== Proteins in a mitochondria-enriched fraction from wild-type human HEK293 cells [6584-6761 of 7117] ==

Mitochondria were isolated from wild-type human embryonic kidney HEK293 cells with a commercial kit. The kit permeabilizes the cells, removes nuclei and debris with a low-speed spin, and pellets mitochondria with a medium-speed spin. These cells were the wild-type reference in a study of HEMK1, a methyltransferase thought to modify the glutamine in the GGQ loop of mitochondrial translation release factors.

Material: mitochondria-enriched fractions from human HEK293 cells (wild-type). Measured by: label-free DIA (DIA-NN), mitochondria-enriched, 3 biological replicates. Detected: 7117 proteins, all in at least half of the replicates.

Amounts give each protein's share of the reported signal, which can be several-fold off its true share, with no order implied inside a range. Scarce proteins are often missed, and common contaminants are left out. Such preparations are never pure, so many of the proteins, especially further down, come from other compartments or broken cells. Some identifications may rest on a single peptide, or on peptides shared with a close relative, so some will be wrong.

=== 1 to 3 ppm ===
ABHD5 1-acylglycerol-3-phosphate O-acyltransferase ABHD5 — known location: cytoplasm and lipid droplet
ABRAXAS2 BRISC complex subunit Abraxas 2 — known location: cytoplasm and nucleus
ACYP2 Acylphosphatase-2
AFAP1 Actin filament-associated protein 1 — known location: cytoplasm and cytoskeleton
ALDH1A3 Retinaldehyde dehydrogenase 3 — known location: cytoplasm
ALS2 Alsin
ANAPC4 Anaphase-promoting complex subunit 4 — known location: nucleus
ANAPC5 Anaphase-promoting complex subunit 5 — known location: nucleus and cytoplasm
ANKRD63 Ankyrin repeat domain-containing protein 63
ARID3B AT-rich interactive domain-containing protein 3B — known location: nucleus
ARMC5 Armadillo repeat-containing protein 5 — known location: nucleus and chromosome
ARSL Arylsulfatase L — known location: Golgi
ATP1B2 Sodium/potassium-transporting ATPase subunit beta-2 — known location: cell membrane
BMP2K BMP-2-inducible protein kinase — known location: nucleus
BRPF1 Peregrin — known location: nucleus and chromosome
BRWD3 Bromodomain and WD repeat-containing protein 3
C15orf61 Uncharacterized protein C15orf61 — known location: secreted
C19orf47 Uncharacterized protein C19orf47
CA12 Carbonic anhydrase 12 — known location: membrane and cell membrane
CASD1 N-acetylneuraminate (7)9-O-acetyltransferase — known location: Golgi
CAVIN2 Caveolae-associated protein 2 — known location: cytoplasm and cytosol
CCDC171 Coiled-coil domain-containing protein 171
CDAN1 Codanin-1 — known location: cytoplasm and nucleus
CDK13 Cyclin-dependent kinase 13 — known location: nucleus
CDON Cell adhesion molecule-related/down-regulated by oncogenes — known location: cell membrane
CEP41 Centrosomal protein of 41 kDa — known location: cytoplasm and cytoskeleton
CHRM3 Muscarinic acetylcholine receptor M3 — known location: cell membrane and postsynaptic cell membrane
CHRNA5 Neuronal acetylcholine receptor subunit alpha-5 — known location: synaptic cell membrane and cell membrane
CNOT2 CCR4-NOT transcription complex subunit 2 — known location: cytoplasm and nucleus
COL26A1 Collagen alpha-1(XXVI) chain — known location: secreted and extracellular space
CRLF3 Cytokine receptor-like factor 3 — known location: cytoplasm
CSF2RA Granulocyte-macrophage colony-stimulating factor receptor subunit alpha — known location: cell membrane and secreted
CWC25 Pre-mRNA-splicing factor CWC25 homolog — known location: nucleus
CYP3A4 Cytochrome P450 3A4 — known location: endoplasmic reticulum and microsome membrane
CYP4F22 Ultra-long-chain fatty acid omega-hydroxylase — known location: endoplasmic reticulum and microsome membrane
CYS1 Cystin-1 — known location: cell projection and cilium membrane
DCAF1 DDB1- and CUL4-associated factor 1 — known location: cytoplasm and nucleus
DEPDC1B DEP domain-containing protein 1B
DNPH1 5-hydroxymethyl-dUMP N-hydrolase — known location: cytoplasm and nucleus
DOCK11 Dedicator of cytokinesis protein 11
EMILIN2 EMILIN-2 — known location: secreted and extracellular space
ENSA Alpha-endosulfine — known location: cytoplasm
F10 Coagulation factor X — known location: secreted
FAM204A Protein FAM204A
FBN2 Fibrillin-2 — known location: secreted and extracellular space
FGD1 FYVE, RhoGEF and PH domain-containing protein 1 — known location: cytoplasm and cell projection
FLVCR2 Choline/ethanolamine transporter FLVCR2 — known location: cell membrane and mitochondrion
GABARAP Gamma-aminobutyric acid receptor-associated protein — known location: cytoplasmic vesicle and autophagosome membrane
GALNT6 Polypeptide N-acetylgalactosaminyltransferase 6 — known location: Golgi
GATA4 Transcription factor GATA-4 — known location: nucleus
GEMIN2 Gem-associated protein 2 — known location: nucleus and gem
GEMIN6 Gem-associated protein 6 — known location: nucleus and nucleoplasm
GINS1 DNA replication complex GINS protein PSF1 — known location: nucleus and chromosome
GPC5 Glypican-5 — known location: cell membrane and secreted
GSTCD Glutathione S-transferase C-terminal domain-containing protein — known location: cytoplasm
GTSE1 G2 and S phase-expressed protein 1 — known location: cytoplasm and cytoskeleton
HACE1 E3 ubiquitin-protein ligase HACE1 — known location: Golgi and cytoplasm
HDAC3 Histone deacetylase 3 — known location: nucleus and chromosome
HDAC6 Protein deacetylase HDAC6 — known location: cytoplasm and cytoskeleton
HNF1A Hepatocyte nuclear factor 1-alpha — known location: nucleus
HPCAL4 Hippocalcin-like protein 4
INPP1 Inositol polyphosphate 1-phosphatase
IP6K1 Inositol hexakisphosphate kinase 1 — known location: cytoplasm and nucleus
IQSEC2 IQ motif and SEC7 domain-containing protein 2 — known location: cytoplasm
KCTD18 BTB/POZ domain-containing protein KCTD18
KDELR1 ER lumen protein-retaining receptor 1 — known location: Golgi and cytoplasmic vesicle
KLHL5 Kelch-like protein 5 — known location: cytoplasm and cytoskeleton
KLHL7 Kelch-like protein 7 — known location: nucleus and cytoplasm
KNL1 Outer kinetochore KNL1 complex subunit KNL1 — known location: nucleus and chromosome
LAMA4 Laminin subunit alpha-4 — known location: secreted and extracellular space
LARGE2 Xylosyl- and glucuronyltransferase LARGE2 — known location: Golgi
LENG1 Leukocyte receptor cluster member 1
LRIF1 Ligand-dependent nuclear receptor-interacting factor 1 — known location: chromosome and nucleus
LRRC24 Leucine-rich repeat-containing protein 24 — known location: membrane
LZTFL1 Leucine zipper transcription factor-like protein 1 — known location: cytoplasm
MAB21L3 Protein mab-21-like 3
MAFG Transcription factor MafG — known location: nucleus
MALT1 Mucosa-associated lymphoid tissue lymphoma translocation protein 1 — known location: cytoplasm and perinuclear region
MAP4K3 Mitogen-activated protein kinase kinase kinase kinase 3
MAPKAPK2 MAP kinase-activated protein kinase 2 — known location: cytoplasm and nucleus
MDK Midkine — known location: secreted
MED8 Mediator of RNA polymerase II transcription subunit 8 — known location: nucleus
MEIOC Meiosis-specific coiled-coil domain-containing protein MEIOC — known location: cytoplasm and nucleus
MFSD12 Major facilitator superfamily domain-containing protein 12 — known location: melanosome membrane and lysosome
Mgu Uroporphyrinogen-III synthase — known location: cytoplasm and cytosol
MR1 Major histocompatibility complex class I-related protein 1 — known location: cell membrane and endoplasmic reticulum
MSL3 MSL complex subunit 3 — known location: nucleus
MT1X Metallothionein-1X
MTM1 Myotubularin — known location: cytoplasm and cell membrane
MTRR Methionine synthase reductase — known location: cytoplasm
MVB12A Multivesicular body subunit 12A — known location: cytoplasm and nucleus
MVP Major vault protein — known location: cytoplasm and nucleus
NEIL3 Endonuclease 8-like 3 — known location: nucleus and chromosome
NINJ1 Ninjurin-1 — known location: cell membrane and synaptic cell membrane
NOL3 Nucleolar protein 3 — known location: nucleus and nucleolus
NPR2 Atrial natriuretic peptide receptor 2 — known location: cell membrane
NQO2 Ribosyldihydronicotinamide dehydrogenase [quinone] — known location: cytoplasm
NR2F2 COUP transcription factor 2 — known location: nucleus
NSMCE1 Non-structural maintenance of chromosomes element 1 homolog — known location: nucleus and chromosome
NSMCE2 E3 SUMO-protein ligase NSE2 — known location: nucleus and chromosome
OGA Protein O-GlcNAcase — known location: nucleus and cytoplasm
OLFML2A Olfactomedin-like protein 2A — known location: secreted
PCDHA7 Protocadherin alpha-7 — known location: cell membrane
PDCD7 Programmed cell death protein 7 — known location: nucleus
PDE6A Rod cGMP-specific 3',5'-cyclic phosphodiesterase subunit alpha — known location: cell membrane and cell projection
PEX19 Peroxisomal biogenesis factor 19 — known location: cytoplasm and peroxisome
PFKFB3 6-phosphofructo-2-kinase/fructose-2,6-bisphosphatase 3
PHAX Phosphorylated adapter RNA export protein — known location: nucleus and nucleoplasm
PHLDB1 Pleckstrin homology-like domain family B member 1
PIGM GPI alpha-1,4-mannosyltransferase I, catalytic subunit — known location: endoplasmic reticulum
PITX1 Pituitary homeobox 1 — known location: nucleus
PLXDC2 Plexin domain-containing protein 2 — known location: membrane
POLE2 DNA polymerase epsilon subunit 2 — known location: nucleus
PRXL2B Prostamide/prostaglandin F synthase — known location: cytoplasm and cytosol
PWWP3A PWWP domain-containing DNA repair factor 3A — known location: nucleus
PXDC1 PX domain-containing protein 1
PYURF Protein preY, mitochondrial — known location: mitochondrion
R3HDM1 R3H domain-containing protein 1
RAD54L2 Helicase ARIP4 — known location: nucleus
RASEF Ras and EF-hand domain-containing protein — known location: cytoplasm and perinuclear region
RAVER2 Ribonucleoprotein PTB-binding 2 — known location: nucleus and cytoplasm
RBM24 RNA-binding protein 24 — known location: nucleus and cytoplasm
RHOQ Rho-related GTP-binding protein RhoQ — known location: cytoplasm and cell membrane
RIOK3 Serine/threonine-protein kinase RIO3 — known location: cytoplasm
RMC1 Regulator of MON1-CCZ1 complex — known location: lysosome and late endosome membrane
RND3 Rho-related GTP-binding protein RhoE — known location: Golgi
RNF138 E3 ubiquitin-protein ligase RNF138 — known location: chromosome
S100A14 Protein S100-A14 — known location: cytoplasm
SDSL Serine dehydratase-like
SFI1 Protein SFI1 homolog — known location: cytoplasm and cytoskeleton
SH2B1 SH2B adapter protein 1 — known location: cytoplasm and membrane
SHPK Sedoheptulokinase — known location: cytoplasm
SKI Ski oncogene — known location: nucleus
SLC25A36 Solute carrier family 25 member 36 — known location: mitochondrion
SLC6A9 Sodium- and chloride-dependent glycine transporter 1 — known location: cell membrane
SMURF2 E3 ubiquitin-protein ligase SMURF2 — known location: nucleus and cytoplasm
SPAG7 Sperm-associated antigen 7 — known location: nucleus
SPIN3 Spindlin-3
SPRING1 SREBP regulating gene protein — known location: Golgi
STIL SCL-interrupting locus protein — known location: cytoplasm and cytosol
STK35 Serine/threonine-protein kinase 35 — known location: nucleus and nucleolus
SYNRG Synergin gamma — known location: cytoplasm and Golgi
SYVN1 E3 ubiquitin-protein ligase synoviolin — known location: endoplasmic reticulum
TACC3 Transforming acidic coiled-coil-containing protein 3 — known location: cytoplasm and cytoskeleton
TAF13 Transcription initiation factor TFIID subunit 13 — known location: nucleus
TFPT TCF3 fusion partner — known location: nucleus
TICRR Treslin — known location: nucleus
TMEM268 Transmembrane protein 268 — known location: cell membrane
TNK2 Activated CDC42 kinase 1 — known location: cell membrane and nucleus
TNRC18 Trinucleotide repeat-containing gene 18 protein
TNRC6B Trinucleotide repeat-containing gene 6B protein — known location: cytoplasm and p-body
TRADD Tumor necrosis factor receptor type 1-associated DEATH domain protein — known location: nucleus and cytoplasm
TRPV2 Transient receptor potential cation channel subfamily V member 2 — known location: cell membrane and cytoplasm
TTC33 Tetratricopeptide repeat protein 33
UBAP2 Ubiquitin-associated protein 2 — known location: nucleus and chromosome
UBL7 Ubiquitin-like protein 7
UCHL3 Ubiquitin carboxyl-terminal hydrolase isozyme L3 — known location: cytoplasm
USP13 Ubiquitin carboxyl-terminal hydrolase 13 — known location: cytoplasm
USP2 Ubiquitin carboxyl-terminal hydrolase 2 — known location: cytoplasm and perinuclear region
USP43 Ubiquitin carboxyl-terminal hydrolase 43
USP9Y Ubiquitin carboxyl-terminal hydrolase 9Y
VPS26B Vacuolar protein sorting-associated protein 26B — known location: cytoplasm and membrane
VWDE von Willebrand factor D and EGF domain-containing protein — known location: secreted
WDR37 WD repeat-containing protein 37 — known location: cytoplasm and nucleus
WNT5A Protein Wnt-5a — known location: secreted and extracellular space
ZBTB2 Zinc finger and BTB domain-containing protein 2 — known location: nucleus
ZC3H3 Zinc finger CCCH domain-containing protein 3 — known location: nucleus
ZNF106 Zinc finger protein 106 — known location: nucleus and nucleolus
ZNF143 Zinc finger protein 143 — known location: nucleus
ZNF250 Zinc finger protein 250 — known location: nucleus
ZNF580 Zinc finger protein 580 — known location: nucleus
ZNF595 Zinc finger protein 595 — known location: nucleus
ZNF627 Zinc finger protein 627 — known location: nucleus
ZNF629 Zinc finger protein 629 — known location: nucleus
ZNF701 Zinc finger protein 701 — known location: nucleus
ZNF709 Zinc finger protein 709 — known location: nucleus
ZNHIT3 Zinc finger HIT domain-containing protein 3 — known location: cytoplasm and nucleus
ZXDC Zinc finger protein ZXDC — known location: nucleus